## Protein abundance in untreated human K562 chronic myeloid leukemia cells [1-279 of 7276]

K562 is a human cell line from a patient with chronic myeloid leukemia in blast crisis and carries the BCR-ABL fusion kinase. The parental, drug-sensitive cells were grown without imatinib and their whole-cell proteome was measured with isobaric tags.

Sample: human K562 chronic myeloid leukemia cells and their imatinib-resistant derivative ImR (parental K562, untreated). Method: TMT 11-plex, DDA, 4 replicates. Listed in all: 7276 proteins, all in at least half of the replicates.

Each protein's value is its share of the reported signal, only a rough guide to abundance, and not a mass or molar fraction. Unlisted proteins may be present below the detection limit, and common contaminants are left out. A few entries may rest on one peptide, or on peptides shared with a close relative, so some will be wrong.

Histone H2B type 1-C/E/F/G/I (H2BC4): 1.5%; Actin, cytoplasmic 1 (ACTB): 1.4%; Tubulin alpha-1B chain (TUBA1B): 1.2%; Histone H1.2 (H1-2): 1.1%; Elongation factor 1-alpha 1 (EEF1A1): 0.95%; Alpha-enolase (ENO1): 0.93%; Heat shock cognate 71 kDa protein (HSPA8): 0.86%; Nucleophosmin (NPM1): 0.78%; Heat shock protein HSP 90-beta (HSP90AB1): 0.67%; Glyceraldehyde-3-phosphate dehydrogenase (GAPDH): 0.64%; Fructose-bisphosphate aldolase A (ALDOA): 0.59%; Pyruvate kinase PKM (PKM): 0.54%; Vimentin (VIM): 0.53%; Small ribosomal subunit protein eS4, X isoform (RPS4X): 0.53%; Tubulin beta chain (TUBB): 0.5%; Keratin, type II cytoskeletal 8 (KRT8): 0.48%; Elongation factor 2 (EEF2): 0.43%; Heterogeneous nuclear ribonucleoproteins A2/B1 (HNRNPA2B1): 0.4%; Peroxiredoxin-1 (PRDX1): 0.4%; Heat shock protein HSP 90-alpha (HSP90AA1): 0.39%; Histone H3.1 (H3C1): 0.39%; 60 kDa heat shock protein, mitochondrial (HSPD1): 0.38%; Heterogeneous nuclear ribonucleoproteins C1/C2 (HNRNPC): 0.37%; Peptidyl-prolyl cis-trans isomerase A (PPIA): 0.36%; Nucleolin (NCL): 0.36%.
Malate dehydrogenase, mitochondrial (MDH2): 0.34%; ADP/ATP translocase 2 (SLC25A5): 0.34%; Heterogeneous nuclear ribonucleoprotein A1 (HNRNPA1): 0.33%; Prothymosin alpha (PTMA): 0.33%; Heterogeneous nuclear ribonucleoprotein K (HNRNPK): 0.33%; Heterogeneous nuclear ribonucleoprotein U (HNRNPU): 0.32%; Calreticulin (CALR): 0.31%; Ubiquitin-ribosomal protein eS31 fusion protein (RPS27A): 0.31%; Histone H2A type 1 (H2AC11): 0.31%; Moesin (MSN): 0.31%; Heat shock 70 kDa protein 1A (HSPA1A): 0.3%; Large ribosomal subunit protein eL6 (RPL6): 0.29%; Large ribosomal subunit protein uL2 (RPL8): 0.28%; Phosphoglycerate kinase 1 (PGK1): 0.27%; Stress-70 protein, mitochondrial (HSPA9): 0.27%; Profilin-1 (PFN1): 0.26%; Triosephosphate isomerase (TPI1): 0.26%; Small ribosomal subunit protein RACK1 (RACK1): 0.25%; Proliferation-associated protein 2G4 (PA2G4): 0.25%; Eukaryotic translation initiation factor 5A-1 (EIF5A): 0.24%; GTP-binding nuclear protein Ran (RAN): 0.23%; Far upstream element-binding protein 2 (KHSRP): 0.23%; T-complex protein 1 subunit theta (CCT8): 0.23%; Flavin reductase (NADPH) (BLVRB): 0.22%; Small ribosomal subunit protein uS11 (RPS14): 0.22%.
Endoplasmic reticulum chaperone BiP (HSPA5): 0.22%; Large ribosomal subunit protein uL3 (RPL3): 0.22%; Elongation factor 1-gamma (EEF1G): 0.22%; Ran-specific GTPase-activating protein (RANBP1): 0.22%; Peroxiredoxin-2 (PRDX2): 0.21%; L-lactate dehydrogenase A chain (LDHA): 0.21%; Chloride intracellular channel protein 1 (CLIC1): 0.21%; Non-histone chromosomal protein HMG-17 (HMGN2): 0.21%; 10 kDa heat shock protein, mitochondrial (HSPE1): 0.21%; Heterogeneous nuclear ribonucleoprotein H (HNRNPH1): 0.2%; Probable ATP-dependent RNA helicase DDX5 (DDX5): 0.2%; Bifunctional phosphoribosylaminoimidazole carboxylase/phosphoribosylaminoimidazole succinocarboxamide synthetase (PAICS): 0.2%; Galectin-1 (LGALS1): 0.2%; Calnexin (CANX): 0.2%; Y-box-binding protein 1 (YBX1): 0.2%; Thioredoxin (TXN): 0.2%; Splicing factor, proline- and glutamine-rich (SFPQ): 0.2%; Large ribosomal subunit protein eL28 (RPL28): 0.2%; Small ribosomal subunit protein uS3 (RPS3): 0.19%; Small ribosomal subunit protein eS1 (RPS3A): 0.19%; RNA-binding motif protein, X chromosome (RBMX): 0.19%; Heterogeneous nuclear ribonucleoprotein M (HNRNPM): 0.19%; Protein disulfide-isomerase (P4HB): 0.19%; Large ribosomal subunit protein uL4 (RPL4): 0.19%; Small ribosomal subunit protein uS5 (RPS2): 0.18%.
General transcription factor II-I (GTF2I): 0.18%; Large ribosomal subunit protein eL15 (RPL15): 0.18%; L-lactate dehydrogenase B chain (LDHB): 0.18%; Large ribosomal subunit protein eL18 (RPL18): 0.18%; SERPINE1 mRNA-binding protein 1 (SERBP1): 0.18%; Poly(rC)-binding protein 2 (PCBP2): 0.18%; Melanoma-associated antigen B2 (MAGEB2): 0.17%; Heterogeneous nuclear ribonucleoprotein D0 (HNRNPD): 0.17%; Small ribosomal subunit protein eS6 (RPS6): 0.17%; ATP synthase F(1) complex subunit beta, mitochondrial (ATP5F1B): 0.17%; Endoplasmin (HSP90B1): 0.17%; Small ribosomal subunit protein uS12 (RPS23): 0.17%; Large ribosomal subunit protein uL14 (RPL23): 0.17%; Non-POU domain-containing octamer-binding protein (NONO): 0.17%; Small ribosomal subunit protein uS17 (RPS11): 0.17%; Lupus La protein (SSB): 0.17%; ATP synthase F(0) complex subunit C1, mitochondrial (ATP5MC1): 0.17%; Heterogeneous nuclear ribonucleoprotein R (HNRNPR): 0.17%; Polypyrimidine tract-binding protein 1 (PTBP1): 0.17%; T-complex protein 1 subunit beta (CCT2): 0.17%; ATP synthase F(1) complex subunit alpha, mitochondrial (ATP5F1A): 0.16%; Transitional endoplasmic reticulum ATPase (VCP): 0.16%; Large ribosomal subunit protein uL15 (RPL27A): 0.15%; Large ribosomal subunit protein eL31 (RPL31): 0.15%; Small ribosomal subunit protein eS7 (RPS7): 0.15%.
T-complex protein 1 subunit delta (CCT4): 0.15%; Prelamin-A/C (LMNA): 0.15%; High mobility group protein HMG-I/HMG-Y (HMGA1): 0.15%; Elongation factor Tu, mitochondrial (TUFM): 0.15%; ATP-dependent RNA helicase A (DHX9): 0.15%; Transcription intermediary factor 1-beta (TRIM28): 0.15%; Histone H1.4 (H1-4): 0.15%; Heat shock protein beta-1 (HSPB1): 0.15%; Serine/arginine-rich splicing factor 2 (SRSF2): 0.15%; Fascin (FSCN1): 0.15%; Superoxide dismutase [Cu-Zn] (SOD1): 0.14%; Acidic leucine-rich nuclear phosphoprotein 32 family member A (ANP32A): 0.14%; Nucleolar RNA helicase 2 (DDX21): 0.14%; Keratin, type I cytoskeletal 18 (KRT18): 0.14%; Histone H1.5 (H1-5): 0.14%; Acidic leucine-rich nuclear phosphoprotein 32 family member B (ANP32B): 0.14%; Heterogeneous nuclear ribonucleoprotein A3 (HNRNPA3): 0.14%; Histone H2B type 3-B (H2BC26): 0.14%; Transketolase (TKT): 0.14%; Large ribosomal subunit protein eL20 (RPL18A): 0.14%; NAD(P) transhydrogenase, mitochondrial (NNT): 0.14%; Rab GDP dissociation inhibitor beta (GDI2): 0.14%; Prostaglandin E synthase 3 (PTGES3): 0.14%; Neutral alpha-glucosidase AB (GANAB): 0.14%; Small ribosomal subunit protein uS8 (RPS15A): 0.14%.
Large ribosomal subunit protein eL21 (RPL21): 0.14%; Cofilin-1 (CFL1): 0.14%; Small ribosomal subunit protein eS25 (RPS25): 0.14%; Non-selective voltage-gated ion channel VDAC2 (VDAC2): 0.14%; Protein disulfide-isomerase A3 (PDIA3): 0.14%; Staphylococcal nuclease domain-containing protein 1 (SND1): 0.14%; Ezrin (EZR): 0.14%; Peptidyl-prolyl cis-trans isomerase B (PPIB): 0.13%; Talin-1 (TLN1): 0.13%; Large ribosomal subunit protein uL18 (RPL5): 0.13%; X-ray repair cross-complementing protein 6 (XRCC6): 0.13%; Histone H4 (H4C1): 0.13%; Large ribosomal subunit protein uL22 (RPL17): 0.13%; T-complex protein 1 subunit gamma (CCT3): 0.13%; V-type proton ATPase catalytic subunit A (ATP6V1A): 0.13%; Spliceosome RNA helicase DDX39B (DDX39B): 0.13%; Replication factor C subunit 2 (RFC2): 0.13%; Polyadenylate-binding protein 1 (PABPC1): 0.12%; Large ribosomal subunit protein eL8 (RPL7A): 0.12%; Adenylyl cyclase-associated protein 1 (CAP1): 0.12%; 6-phosphogluconate dehydrogenase, decarboxylating (PGD): 0.12%; Lamin-B1 (LMNB1): 0.12%; Heterogeneous nuclear ribonucleoprotein Q (SYNCRIP): 0.12%; Vinculin (VCL): 0.12%; Large ribosomal subunit protein eL22 (RPL22): 0.12%.
Nuclear autoantigenic sperm protein (NASP): 0.12%; Activated RNA polymerase II transcriptional coactivator p15 (SUB1): 0.12%; Trifunctional purine biosynthetic protein adenosine-3 (GART): 0.12%; Large ribosomal subunit protein eL13 (RPL13): 0.12%; PHD finger protein 3 (PHF3): 0.12%; Large ribosomal subunit protein uL6 (RPL9): 0.12%; 14-3-3 protein beta/alpha (YWHAB): 0.12%; T-complex protein 1 subunit zeta (CCT6A): 0.12%; Small ribosomal subunit protein eS8 (RPS8): 0.12%; T-complex protein 1 subunit eta (CCT7): 0.12%; Nuclear migration protein nudC (NUDC): 0.12%; Serine/arginine-rich splicing factor 1 (SRSF1): 0.12%; Protein SET (SET): 0.12%; Eukaryotic initiation factor 4A-I (EIF4A1): 0.12%; Cilia- and flagella-associated protein 100 (CFAP100): 0.11%; Glucose-6-phosphate isomerase (GPI): 0.11%; Histone H3.3 (H3-3A): 0.11%; Heterogeneous nuclear ribonucleoprotein L (HNRNPL): 0.11%; TRAF2 and NCK-interacting protein kinase (TNIK): 0.11%; High mobility group protein B1 (HMGB1): 0.11%; Poly [ADP-ribose] polymerase 1 (PARP1): 0.11%; Non-selective voltage-gated ion channel VDAC1 (VDAC1): 0.11%; Protein disulfide-isomerase A4 (PDIA4): 0.11%; Fumarate hydratase, mitochondrial (FH): 0.11%; Proliferating cell nuclear antigen (PCNA): 0.11%.
Alpha-actinin-4 (ACTN4): 0.11%; Creatine kinase B-type (CKB): 0.11%; Large ribosomal subunit protein uL24 (RPL26): 0.11%; Stress-induced-phosphoprotein 1 (STIP1): 0.11%; 55 kDa erythrocyte membrane protein (MPP1): 0.11%; RNA-binding protein 28 (RBM28): 0.1%; Protein 4.1 (EPB41): 0.1%; Serine/arginine-rich splicing factor 3 (SRSF3): 0.1%; Large ribosomal subunit protein uL10 (RPLP0): 0.1%; Heterogeneous nuclear ribonucleoprotein D-like (HNRNPDL): 0.1%; TATA-binding protein-associated factor 2N (TAF15): 0.1%; Poly(rC)-binding protein 1 (PCBP1): 0.1%; Probable ATP-dependent RNA helicase DHX37 (DHX37): 0.1%; T-complex protein 1 subunit epsilon (CCT5): 0.1%; Inorganic pyrophosphatase (PPA1): 0.1%; X-ray repair cross-complementing protein 5 (XRCC5): 0.1%; DNA-dependent protein kinase catalytic subunit (PRKDC): 0.099%; Nascent polypeptide-associated complex subunit alpha, muscle-specific form (NACA): 0.099%; Non-histone chromosomal protein HMG-14 (HMGN1): 0.099%; Ras-related protein Rab-1A (RAB1A): 0.098%; Matrin-3 (MATR3): 0.098%; Stathmin (STMN1): 0.098%; Plastin-2 (LCP1): 0.097%; D-dopachrome decarboxylase (DDT): 0.097%; Small ribosomal subunit protein uS9 (RPS16): 0.097%.
Histone-binding protein RBBP4 (RBBP4): 0.097%; Parkinson disease protein 7 (PARK7): 0.095%; Calcyclin-binding protein (CACYBP): 0.095%; Fatty acid synthase (FASN): 0.094%; Lamina-associated polypeptide 2, isoforms beta/gamma (TMPO): 0.094%; Nucleoside diphosphate kinase A (NME1): 0.094%; Solute carrier family 25 member 3 (SLC25A3): 0.093%; Urotensin-2 (UTS2): 0.093%; Ras-related protein Rap-1b (RAP1B): 0.093%; Keratin, type I cytoskeletal 19 (KRT19): 0.092%; Proteasome subunit beta type-6 (PSMB6): 0.091%; Malate dehydrogenase, cytoplasmic (MDH1): 0.091%; Hepatoma-derived growth factor (HDGF): 0.09%; Mitochondrial proton/calcium exchanger protein (LETM1): 0.089%; Ribosomal L1 domain-containing protein 1 (RSL1D1): 0.089%; Large ribosomal subunit protein eL24 (RPL24): 0.089%; Eukaryotic translation initiation factor 4H (EIF4H): 0.089%; RNA-binding protein 3 (RBM3): 0.088%; Small ribosomal subunit protein uS4 (RPS9): 0.088%; Calmodulin-1 (CALM1): 0.088%; Filamin-A (FLNA): 0.088%; Large ribosomal subunit protein eL14 (RPL14): 0.087%; Electron transfer flavoprotein subunit alpha, mitochondrial (ETFA): 0.086%; Inosine-5'-monophosphate dehydrogenase 2 (IMPDH2): 0.085%; Ubiquitin-like modifier-activating enzyme 1 (UBA1): 0.085%.
WD repeat-containing protein 11 (WDR11): 0.084%; Methionine--tRNA ligase, cytoplasmic (MARS1): 0.084%; Transferrin receptor protein 1 (TFRC): 0.083%; E3 ubiquitin-protein ligase MIB1 (MIB1): 0.083%; WD repeat-containing protein 1 (WDR1): 0.083%; Vesicle-associated membrane protein-associated protein A (VAPA): 0.082%; Heterogeneous nuclear ribonucleoprotein A0 (HNRNPA0): 0.082%; Calcium release-activated calcium channel protein 1 (ORAI1): 0.082%; Actin, alpha cardiac muscle 1 (ACTC1): 0.081%; Ribose-phosphate pyrophosphokinase 1 (PRPS1): 0.081%; Pre-mRNA-processing factor 19 (PRPF19): 0.08%; Tubulin beta-4B chain (TUBB4B): 0.08%; Ras GTPase-activating protein-binding protein 1 (G3BP1): 0.079%; Neuroblast differentiation-associated protein AHNAK (AHNAK): 0.079%; Putative RNA-binding protein Luc7-like 2 (LUC7L2): 0.079%; High mobility group protein B2 (HMGB2): 0.078%; Serine--tRNA ligase, cytoplasmic (SARS1): 0.078%; Flap endonuclease 1 (FEN1): 0.078%; Tubulin alpha chain-like 3 (TUBAL3): 0.078%; Clathrin heavy chain 1 (CLTC): 0.078%; Interleukin enhancer-binding factor 3 (ILF3): 0.078%; Splicing factor U2AF 65 kDa subunit (U2AF2): 0.078%; DNA replication licensing factor MCM3 (MCM3): 0.077%; Aspartate--tRNA ligase, cytoplasmic (DARS1): 0.077%; Dihydropyrimidinase-related protein 5 (DPYSL5): 0.077%.
Small ubiquitin-related modifier 2 (SUMO2): 0.077%; Importin subunit beta-1 (KPNB1): 0.077%; Trifunctional enzyme subunit alpha, mitochondrial (HADHA): 0.077%; Transcription factor BTF3 (BTF3): 0.077%; Isocitrate dehydrogenase [NADP], mitochondrial (IDH2): 0.077%; Serine/arginine-rich splicing factor 7 (SRSF7): 0.076%; Glucosidase 2 subunit beta (PRKCSH): 0.076%; Serine/arginine-rich splicing factor 6 (SRSF6): 0.076%; Eukaryotic translation initiation factor 4 gamma 1 (EIF4G1): 0.075%; Leucine-rich repeat-containing protein 59 (LRRC59): 0.075%; Large ribosomal subunit protein eL33 (RPL35A): 0.075%; Proteasome subunit alpha type-1 (PSMA1): 0.075%; Bifunctional glutamate/proline--tRNA ligase (EPRS1): 0.074%; Leucine-rich PPR motif-containing protein, mitochondrial (LRPPRC): 0.073%; Spectrin alpha chain, non-erythrocytic 1 (SPTAN1): 0.073%; GMP synthase [glutamine-hydrolyzing] (GMPS): 0.073%; Caveolae-associated protein 1 (CAVIN1): 0.073%; Large ribosomal subunit protein eL30 (RPL30): 0.073%; Insulin-like growth factor 2 mRNA-binding protein 1 (IGF2BP1): 0.073%; Dolichyl-diphosphooligosaccharide--protein glycosyltransferase subunit 1 (RPN1): 0.073%; RNA-binding protein Raly (RALY): 0.073%; Elongation factor 1-beta (EEF1B2): 0.072%; Serpin H1 (SERPINH1): 0.072%; F-actin-capping protein subunit alpha-1 (CAPZA1): 0.072%; Adenosine 5'-monophosphoramidase HINT1 (HINT1): 0.072%.
Glycine--tRNA ligase (GARS1): 0.072%; Heat shock 70 kDa protein 4 (HSPA4): 0.071%; Interleukin enhancer-binding factor 2 (ILF2): 0.071%; Eukaryotic translation initiation factor 1A, X-chromosomal (EIF1AX): 0.071%.

Histones, cytoskeletal actin and tubulin, translation elongation factors, glycolytic enzymes such as enolase, GAPDH, aldolase and pyruvate kinase, and cytosolic chaperones lead the list, as expected for a fast-growing leukemia line. Flavin reductase (BLVRB), which is rich in red cells, reflects the erythroid leaning of K562.